Title: Mus musculus E3 ubiquitin-protein ligase MARCH5 (March5)

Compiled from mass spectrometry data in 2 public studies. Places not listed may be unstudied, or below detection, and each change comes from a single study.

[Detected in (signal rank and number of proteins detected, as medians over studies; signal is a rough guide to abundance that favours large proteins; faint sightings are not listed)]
• NSC-34 cells: rank 3100 of 6300 (1 study)
• cortical astrocytes: rank 3500 of 6500 (1 study)
• N9 microglia: rank 3600 of 6300 (1 study)

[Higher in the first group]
• tirapazamine-resistant subline (kept in 5 µM tirapazamine) vs parental line [mouse MH22a hepatoma cells]: 1.4× (n=3)